EBS – Chromatin remodeling protein EBS, Arabidopsis thaliana

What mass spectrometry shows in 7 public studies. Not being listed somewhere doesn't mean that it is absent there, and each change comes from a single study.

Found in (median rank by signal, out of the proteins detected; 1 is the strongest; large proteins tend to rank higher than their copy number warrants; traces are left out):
  seed — no. 2800 of 7800 (1 study)
  seedling — no. 3800 of 6100 (4 studies, 2300 to 4100)
  whole plant — no. 5400 of 10000 (1 study)

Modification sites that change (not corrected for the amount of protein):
  S195 and/or S196 phosphorylation (F4JL28): phosphate vs phosphite, in Arabidopsis thaliana suspension cell cultures: 3.2× lower (n=3)